## dTMP

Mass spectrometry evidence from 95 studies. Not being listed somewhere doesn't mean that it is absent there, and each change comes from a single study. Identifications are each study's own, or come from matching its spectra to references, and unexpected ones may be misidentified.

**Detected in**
* infected red blood cells (Plasmodium falciparum with Homo sapiens); 11 studies
* liver (Mus musculus); 5 studies
* K562 cells (Homo sapiens); 4 studies
* cecal contents (Mus musculus); 4 studies
* blood plasma (Homo sapiens); 3 studies
* feces (Homo sapiens); 3 studies
* feces (Mus musculus); 3 studies
* heart (Mus musculus); 3 studies
* cultured cells (Synechococcus elongatus); 3 studies
* blood plasma (Mus musculus); 2 studies
* kidney (Mus musculus); 2 studies
* feces (microbial community with Mus musculus); 2 studies
* L1 larva (Caenorhabditis elegans); 1 study
* MDCK cells (Canis lupus familiaris); 1 study
* blood serum (Homo sapiens); 1 study
* MCF7 cells (Homo sapiens); 1 study
* NCI/ADR-RES cells (Homo sapiens); 1 study
* UOK262 cells (Homo sapiens); 1 study
* amniotic fluid (Homo sapiens); 1 study
* ICC21 cells (Homo sapiens); 1 study
* prostate tumor xenograft (Homo sapiens with Mus musculus); 1 study
* multiple myeloma cells (Homo sapiens); 1 study
* xenograft tumor (Homo sapiens with Mus musculus); 1 study
* cortical organoids (Homo sapiens); 1 study
* pulmonary artery smooth muscle cells (Homo sapiens); 1 study
* MDA-MB-453 cells (Homo sapiens); 1 study
* iPSC-derived cardiomyocytes (Homo sapiens); 1 study
* MIA PaCa-2 cells (Homo sapiens); 1 study
* blood (Homo sapiens); 1 study
* SEM cells (Homo sapiens); 1 study
* IMR-90 cells (Homo sapiens); 1 study
* A-498 cells (Homo sapiens); 1 study
* UMRC-2 cells (Homo sapiens); 1 study
* UMRC-6 cells (Homo sapiens); 1 study
* kidney (Homo sapiens); 1 study
* lymphoblastoid cell lines (Homo sapiens); 1 study
* neural progenitor cells (Homo sapiens); 1 study
* SEM cells from CNS (Homo sapiens); 1 study
* cecal contents (Mesocricetus auratus); 1 study
* feces (Mus musculus with Clostridia); 1 study
* tumor interstitial fluid (Mus musculus); 1 study
* kidney cortex (Mus musculus); 1 study
* small intestine contents (Mus musculus); 1 study
* stress erythroid progenitors (Mus musculus); 1 study
* duodenum (Mus musculus); 1 study
* hematopoietic stem and progenitor cells (Mus musculus); 1 study
* cecum (Mus musculus); 1 study
* intestinal epithelial cells (Mus musculus); 1 study
* kidney epithelial cells (Mus musculus); 1 study
* lung (Mus musculus); 1 study
* mesenchymal stem cells (Mus musculus); 1 study
* hippocampus (Mus musculus); 1 study
* cultured kidney cells (Mus musculus); 1 study
* fetal brain (Mus musculus); 1 study
* fetal heart (Mus musculus); 1 study
* fetal liver (Mus musculus); 1 study
* placenta (Mus musculus); 1 study
* CAR-T cells (Mus musculus); 1 study
* spleen (Mus musculus); 1 study
* bone marrow-derived macrophages (Mus musculus); 1 study
* cerebrospinal fluid (Mus musculus); 1 study
* CD4+ T cells (Mus musculus); 1 study
* small cell lung cancer cells (Mus musculus); 1 study
* rumen fluid (Ovis aries); 1 study
* infected red blood cells (Plasmodium falciparum); 1 study
* cultured cells (Porphyromonas gingivalis); 1 study
* right ventricle (Rattus norvegicus); 1 study
* right atrium (Rattus norvegicus); 1 study
* cultured cells (Saccharomyces cerevisiae); 1 study
* cultured cells (Salmonella enterica); 1 study
* tadpole (Xenopus tropicalis); 1 study
* whole tadpole (Xenopus tropicalis); 1 study
* gut (microbial community with Mus musculus); 1 study
* small intestine contents (microbial community with Mus musculus); 1 study
* cecal contents (microbial community with Mus musculus); 1 study
* cecal microbiota (microbial community); 1 study
* feces (microbial community with Homo sapiens); 1 study
* lake water column (microbial community); 1 study

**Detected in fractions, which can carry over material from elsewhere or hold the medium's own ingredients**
* cultured cells, culture medium (Acutalibacter muris); 1 study
* cultured cells, culture medium (Akkermansia muciniphila); 1 study
* egg, polar extract (Apis mellifera); 1 study
* cultured cells, culture medium (Bacteroides caecimuris); 1 study
* cultured cells, culture medium (Bifidobacterium animalis); 1 study
* cultured cells, culture medium (Blautia coccoides); 1 study
* cultured cells, culture medium (Clostridium innocuum); 1 study
* cultured cells, culture medium (Enterocloster clostridioformis); 1 study
* cultured cells, culture medium (Enterococcus faecalis); 1 study
* cultured cells, culture medium (Flavonifractor plautii); 1 study
* cardiac fibroblasts, culture medium (Homo sapiens); 1 study
* cultured cells, culture medium (Limosilactobacillus reuteri); 1 study
* cultured cells, culture medium (Muribaculum intestinale); 1 study
* mesenchymal stem cells, mitochondria (Mus musculus); 1 study
* culture medium (Mus musculus); 1 study
* cultured cells, culture medium (Turicimonas muris); 1 study
* cultured cells, culture medium (Veillonella parvula); 1 study
* reactor water, culture medium (microbial community); 1 study

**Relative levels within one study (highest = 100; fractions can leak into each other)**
* Mus musculus: liver 100, heart 59, lung 14, kidney 11

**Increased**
* Ankrd55 knockout vs wild type, Th17 conditions — in vitro differentiated CD4+ T cells from Ankrd55-deficient C57BL/6 mice vs in vitro differentiated CD4+ T cells from wild-type C57BL/6 mice — 2.3-fold (n=3)
* Clostridium innocuum culture vs uninoculated medium — culture supernatant of Clostridium innocuum grown anaerobically in modified BHI broth vs uninoculated modified BHI broth processed like culture supernatants — 1.9-fold (n=4)
* Blautia coccoides culture vs uninoculated medium — culture supernatant of Blautia coccoides grown anaerobically in modified BHI broth vs uninoculated modified BHI broth processed like culture supernatants — 1.6-fold (n=4)
* atovaquone (10x IC50, 2.5 h) vs untreated, drug-sensitive D6 strain — trophozoite-stage Plasmodium falciparum-infected human red blood cells — 2.3-fold (n=3)
* MMV019721 (10x IC50, 2.5 h) vs untreated — magnetically enriched Plasmodium falciparum 3D7-infected human red blood cells in culture — 1.6-fold (n=6)
* halofuginone (10x IC50, 2.5 h) vs no drug — purified 3D7 Plasmodium falciparum-infected human red blood cells — 1.8-fold (n=3)
* MMV1081413 (10x IC50, 2.5 h) vs no drug — purified 3D7 Plasmodium falciparum-infected human red blood cells — 2.1-fold (n=3)
* MMV1091186 (10x IC50, 2.5 h) vs no drug — purified 3D7 Plasmodium falciparum-infected human red blood cells — 1.6-fold (n=3)
* MMV1578884 (10x IC50, 2.5 h) vs no drug — purified 3D7 Plasmodium falciparum-infected human red blood cells — 1.7-fold (n=3)
* tadalafil analogue compound 19 (10x IC50, 2.5 h) vs DMSO — magnet-purified Plasmodium falciparum 3D7-infected human red blood cells — 5.3-fold (n=3, technical repeats)
* starvation (4 h) vs feeding (4 h), both empty vector RNAi — L1 larvae of Caenorhabditis elegans — 23-fold (n=3)
* hypoxia vs normoxia — bone marrow mesenchymal stem cells from mouse, commercially obtained, cultured — 2.9-fold (n=4)
* hypoxia vs normoxia — mitochondrial fraction of mouse bone marrow mesenchymal stem cells, cultured — 2.5-fold (n=4)
* monocrotaline with vehicle vs control — right ventricular free wall of adult male rats — 6.7-fold (n=10)
* Berkeley sickle cell disease model vs wild type — spleen of aged C57BL/6 mice — 13-fold (n=8)
* HbbTh3/+ beta-thalassemia model vs wild type — spleen of aged C57BL/6 mice — 9.9-fold (n=9)

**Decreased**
* high-fat diet (placebo water) vs chow diet — cecal contents of 129S1/SvImJ mice — 2.9-fold (n=4)
* vancomycin vs placebo, both on high-fat diet — cecal contents of C57BL/6J mice — quantified only in B6 HFD placebo (n=4)
* Limosilactobacillus reuteri culture vs uninoculated medium — culture supernatant of Lactobacillus reuteri grown anaerobically in modified BHI broth vs uninoculated modified BHI broth processed like culture supernatants — 5.5-fold (n=4)
* Flavonifractor plautii culture vs uninoculated medium — culture supernatant of Flavonifractor plautii grown anaerobically in modified BHI broth vs uninoculated modified BHI broth processed like culture supernatants — 6.4-fold (n=4)
* Enterocloster clostridioformis culture vs uninoculated medium — culture supernatant of Enterocloster clostridioformis grown anaerobically in modified BHI broth vs uninoculated modified BHI broth processed like culture supernatants — 5.3-fold (n=4)
* 11 Gy irradiation vs not irradiated, both after saline infusion — stool of mice — 18-fold (n=4)
* 7 Gy irradiation vs not irradiated, both after iron dextran infusion — stool of mice — 17-fold (n=5)
* 10 Gy irradiation vs not irradiated, both after iron dextran infusion — stool of mice — 29-fold (n=5)
* 11 Gy irradiation vs not irradiated, both after iron dextran infusion — stool of mice — 9.9-fold (n=5)
* atovaquone (10 nM, 2.5 h) vs DMSO — magnet-purified Plasmodium falciparum 3D7-infected human red blood cells — 2.4-fold (n=3, technical repeats)
* 100 nM folic acid vs 2,000 nM folic acid (6 days) — human K562 cells cultured in RPMI — 3.5-fold (n=4)
* Fh1 knockout vs Fh1 floxed, both with Cas9 only — Fh1 floxed mouse kidney epithelial cells expressing Cas9 — 1.7-fold (n=3)
* 11 Gy irradiation vs no irradiation, both after saline infusion — liver of adult mice — 2-fold (n=4)
* adaptation to 25 uM cystine for 4 weeks vs control — human MiaPaCa-2 pancreatic cancer cells — 2.2-fold (n=3)
* SC144 vs vehicle, both in monocrotaline rats — right ventricular free wall of adult male rats — 3.1-fold (n=10)
* ASCL1-high neuroendocrine floaters vs ASCL1-low non-neuroendocrine stickers — small cell lung cancer cells derived from Rb1/Trp53 floxed (RP) mouse tumours — 5.6-fold (n=10)

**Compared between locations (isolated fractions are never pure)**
* kidney vs liver — Mus musculus — quantified only in liver (n=3)
* kidney vs heart — Mus musculus — 7.7-fold lower (n=8)
* lung vs heart — Mus musculus — 4.1-fold lower (n=7)